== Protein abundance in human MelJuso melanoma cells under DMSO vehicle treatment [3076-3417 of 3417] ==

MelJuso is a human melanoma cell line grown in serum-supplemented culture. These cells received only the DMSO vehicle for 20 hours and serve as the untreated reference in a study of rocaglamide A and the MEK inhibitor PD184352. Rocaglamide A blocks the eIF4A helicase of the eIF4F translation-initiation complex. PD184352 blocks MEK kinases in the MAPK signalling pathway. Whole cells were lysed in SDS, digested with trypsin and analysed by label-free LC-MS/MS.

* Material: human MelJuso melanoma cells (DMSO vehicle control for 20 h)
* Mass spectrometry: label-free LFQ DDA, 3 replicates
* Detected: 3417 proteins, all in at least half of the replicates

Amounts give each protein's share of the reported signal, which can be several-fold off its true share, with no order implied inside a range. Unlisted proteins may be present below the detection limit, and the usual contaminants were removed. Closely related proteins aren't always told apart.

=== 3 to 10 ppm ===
AAGAB [Q6PD74]; ACSF3 [Q4G176]; ADAM10 [O14672]; AGO2 [Q9UKV8]; AHR [P35869]; AKAP1 [Q92667]; AKAP8L [Q9ULX6]; ANAPC7 [Q9UJX3]; APIP [Q96GX9]; APOL2 [Q9BQE5]; APPL2 [Q8NEU8]; ARMC8 [Q8IUR7]; ATE1 [O95260]; ATG7 [O95352]; ATP6V0A1 [Q93050]; ATPAF2 [Q8N5M1]; AXL [P30530]; B3GAT3 [O94766]; BECN1 [Q14457].
BRD8 [Q9H0E9]; C9orf78 [Q9NZ63]; CADM1 [Q9BY67]; CAMSAP2 [Q08AD1]; CARS2 [Q9HA77]; CASK [O14936]; CASP7 [P55210]; CC2D1B [Q5T0F9]; CCDC22 [O60826]; CCDC50 [Q8IVM0]; CCDC9 [Q9Y3X0]; CDC123 [O75794]; CENPB [P07199]; CEP128 [Q6ZU80]; CEP97 [Q8IW35]; CHCHD6 [Q9BRQ6]; CHMP7 [Q8WUX9]; CIT [O14578]; CNOT10 [Q9H9A5].
CNOT7 [Q9UIV1]; CNOT9 [Q92600]; CNPY4 [Q8N129]; COA7 [Q96BR5]; COL6A1 [P12109]; COMMD2 [Q86X83]; CPT1A [P50416]; CSRP2 [Q16527]; CTDSPL2 [Q05D32]; CTTNBP2NL [Q9P2B4]; CUX1 [P39880]; CXXC1 [Q9P0U4]; DBR1 [Q9UK59]; DGKA [P23743]; DHRS7 [Q9Y394]; DHRS7B [Q6IAN0]; DLG1 [Q12959]; DMTF1 [Q9Y222]; DNAJA4 [Q8WW22].
DNHD1 [Q96M86]; DOHH [Q9BU89]; DPAGT1 [Q9H3H5]; DPP7 [Q9UHL4]; EHD3 [Q9NZN3]; EI24 [O14681]; EIF1B [O60739]; ELP2 [Q6IA86]; ENG [P17813]; EPN1 [Q9Y6I3]; ERCC1 [P07992]; EXOC7 [Q9UPT5]; FAM114A2 [Q9NRY5]; FAM241A [Q8N8J7]; FASTKD5 [Q7L8L6]; FKBP15 [Q5T1M5]; FLAD1 [Q8NFF5]; FOXK1 [P85037]; GMEB2/GMEB1 [Q9UKD1].
GNB4 [Q9HAV0]; GNPAT [O15228]; GPATCH8 [Q9UKJ3]; GRK2 [P25098]; GTF2H1 [P32780]; GTSF1 [Q8WW33]; GUSB [P08236]; HAUS6 [Q7Z4H7]; IDI1 [Q13907]; IKBKG [Q9Y6K9]; INPP5K [Q9BT40]; INTS12 [Q96CB8]; ISOC2 [Q96AB3]; IST1 [P53990]; ITPRID2 [P28290]; KANK2 [Q63ZY3]; KDM1B [Q8NB78]; KDM3B [Q7LBC6]; KIAA1143 [Q96AT1].
KIF22 [Q14807]; KIF4A [O95239]; KMT2A [Q03164]; KRAS [P01116]; KTI12 [Q96EK9]; L2HGDH [Q9H9P8]; LAMTOR2 [Q9Y2Q5]; LIMCH1 [Q9UPQ0]; LRWD1 [Q9UFC0]; LSG1 [Q9H089]; LSM14B [Q9BX40]; MAP2K2 [P36507]; MAPRE2 [Q15555]; MBD1 [Q9UIS9]; MBLAC2 [Q68D91]; MED1 [Q15648]; MED15 [Q96RN5]; MED8 [Q96G25]; MEF2D [Q14814].
METTL2B/METTL2A [Q6P1Q9]; MFSD10 [Q14728]; MGA [Q8IWI9]; MISP [Q8IVT2]; MLH1 [P40692]; MMAB [Q96EY8]; MMTAG2 [Q9BU76]; MPG [P29372]; MPST [P25325]; MRC2 [Q9UBG0]; MRPL18 [Q9H0U6]; MRPL53 [Q96EL3]; MRTFB [Q9ULH7]; MSTO1 [Q9BUK6]; MTA3 [Q9BTC8]; MZT2B [Q6NZ67]; NCAPD3 [P42695]; NDE1 [Q9NXR1]; NDRG3 [Q9UGV2].
NDUFA11 [Q86Y39]; NEGR1 [Q7Z3B1]; NELFE [P18615]; NFS1 [Q9Y697]; NFYA [P23511]; NIPBL [Q6KC79]; NMI [Q13287]; NRF1 [Q16656]; NRGN [Q92686]; NSD2 [O96028]; NSD3 [Q9BZ95]; NSMCE1 [Q8WV22]; NSMCE3 [Q96MG7]; NSRP1 [Q9H0G5]; NTMT1 [Q9BV86]; NUDCD2 [Q8WVJ2]; NUP35 [Q8NFH5]; OCRL [Q01968]; ORC2 [Q13416].
OSBPL3 [Q9H4L5]; PAAF1 [Q9BRP4]; PAK4 [O96013]; PATL1 [Q86TB9]; PCDH11Y/PCDH11X [Q9BZA8]; PCYT1A [P49585]; PDCD2L [Q9BRP1]; PHF14 [O94880]; PHLDA2 [Q53GA4]; PLEKHA5 [Q9HAU0]; POGLUT1 [Q8NBL1]; POLR1F [Q3B726]; POLR3A [O14802]; POLR3E [Q9NVU0]; PPP4R3B [Q5MIZ7]; PPP6R1 [Q9UPN7]; PRCC [Q92733]; PSMG3 [Q9BT73]; PTBP3 [O95758].
PTPRG [P23470]; PVR [P15151]; RAB22A [Q9UL26]; RAB27B/RAB27A [O00194]; RABL3 [Q5HYI8]; RANBP6 [O60518]; RASA2 [Q15283]; RASAL2 [Q9UJF2]; RB1 [P06400]; RBBP6 [Q7Z6E9]; RBM19 [Q9Y4C8]; RCOR1 [Q9UKL0]; RHOT1 [Q8IXI2]; RICTOR [Q6R327]; RIPOR1 [Q6ZS17]; RPP40 [O75818]; RPTOR [Q8N122]; RRAGC/RRAGD [Q9HB90]; SAMD9 [Q5K651].
SBF1 [O95248]; SCAF1 [Q9H7N4]; SCAF11 [Q99590]; SCPEP1 [Q9HB40]; SCYL2 [Q6P3W7]; SDC4 [P31431]; SETD3 [Q86TU7]; SH3BGRL [O75368]; SH3PXD2A [Q5TCZ1]; SLAIN2 [Q9P270]; SLC14A1 [Q13336]; SLC16A7 [O60669]; SLC25A12 [O75746]; SLC29A1 [Q99808]; SLC2A3/SLC2A14 [P11169]; SLC44A1 [Q8WWI5]; SLU7 [O95391]; SMC5 [Q8IY18]; SNX4 [O95219].
SNX8 [Q9Y5X2]; SNX9 [Q9Y5X1]; SPAG5 [Q96R06]; SPAG7 [O75391]; SPEN [Q96T58]; SPIN1 [Q9Y657]; SRSF4 [Q08170]; STAG2 [Q8N3U4]; STX16 [O14662]; STX18 [Q9P2W9]; STXBP1 [P61764]; SUPT6H [Q7KZ85]; SUZ12 [Q15022]; TAF12 [Q16514]; TAP1 [Q03518]; TASOR [Q9UK61]; THADA [Q6YHU6]; TMX2 [Q9Y320]; TNFAIP8 [O95379].
TOLLIP [Q9H0E2]; TRAFD1 [O14545]; TRIM23 [P36406]; TRIM33 [Q9UPN9]; TSEN34 [Q9BSV6]; TSSC4 [Q9Y5U2]; TUBA8 [Q9NY65]; TXNRD2 [Q9NNW7]; UBE3C [Q15386]; UBR1 [Q8IWV7]; USP22 [Q9UPT9]; USP4 [Q13107]; VPS26C [O14972]; VPS37B [Q9H9H4]; WDR6 [Q9NNW5]; WFS1 [O76024]; WNK4 [Q96J92]; XPO6 [Q96QU8]; YIPF4 [Q9BSR8].
YJU2 [Q9BW85]; ZC3H13 [Q5T200]; ZNF106 [Q9H2Y7].

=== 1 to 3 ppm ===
ADAM15 [Q13444]; AGPAT5 [Q9NUQ2]; AKT2 [P31751]; ANLN [Q9NQW6]; ARHGAP4 [P98171]; ARHGEF11 [O15085]; ASPSCR1 [Q9BZE9]; BBX [Q8WY36]; BICD2 [Q8TD16]; CDC16 [Q13042]; CDCA3 [Q99618]; CENPC [Q03188]; CHD3 [Q12873]; CHML [P26374]; CHUK [O15111]; CNPY3 [Q9BT09]; COG3 [Q96JB2]; CWF19L2 [Q2TBE0]; DGAT1 [O75907]; DNAJC25 [Q9H1X3]; DROSHA [Q9NRR4]; DTX3L [Q8TDB6]; FAM76B [Q5HYJ3]; FN1 [P02751]; FNDC3B [Q53EP0]; FOCAD [Q5VW36].
FOXC2 [Q99958]; GOLM2 [Q6P4E1]; HEATR3 [Q7Z4Q2]; INPPL1 [O15357]; INTS14 [Q96SY0]; ITPRIP [Q8IWB1]; JAM3 [Q9BX67]; KLC4 [Q9NSK0]; LETMD1 [Q6P1Q0]; LTBP3 [Q9NS15]; MAGED1 [Q9Y5V3]; MANBAL [Q9NQG1]; MED12 [Q93074]; MED29 [Q9NX70]; MLLT1 [Q03111]; MTSS2 [Q765P7]; MYO19 [Q96H55]; NEPRO [Q6NW34]; NEXN [Q0ZGT2]; NUSAP1 [Q9BXS6]; ORC3 [Q9UBD5]; PAPOLA [P51003]; PMS2 [P54278]; POLR3F [Q9H1D9]; PPP1R12C [Q9BZL4]; PROSER2 [Q86WR7].
PSMB10 [P40306]; RBM5 [P52756]; RINT1 [Q6NUQ1]; RNPC3 [Q96LT9]; RPUSD4 [Q96CM3]; RSBN1L [Q6PCB5]; SAGE1 [Q9NXZ1]; SETD1A [O15047]; SLC20A2 [Q08357]; SMURF2 [Q9HAU4]; SOS1 [Q07889]; SOX5 [P35711]; SS18 [Q15532]; STX10 [O60499]; SVIL [O95425]; SYNE2 [Q8WXH0]; TAF2 [Q6P1X5]; TAF6 [P49848]; TMEM38B [Q9NVV0]; TPX2 [Q9ULW0]; TREX1 [Q9NSU2]; TRIM24 [O15164]; TRIO [O75962]; TSPAN31 [Q12999]; TXLNG [Q9NUQ3]; USP36 [Q9P275].
VPS51 [Q9UID3]; XPO4 [Q9C0E2]; YAF2 [Q8IY57]; ZC3H7B [Q9UGR2]; ZEB1 [P37275]; ZMYM3 [Q14202]; ZNF385A [Q96PM9]; ZNF532 [Q9HCE3].

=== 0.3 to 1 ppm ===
ELP5 [Q8TE02]; POLR2M [P0CAP2]; SLX4IP [Q5VYV7]; YEATS2 [Q9ULM3]; ZNF146 [Q15072]; ZNF217 [O75362].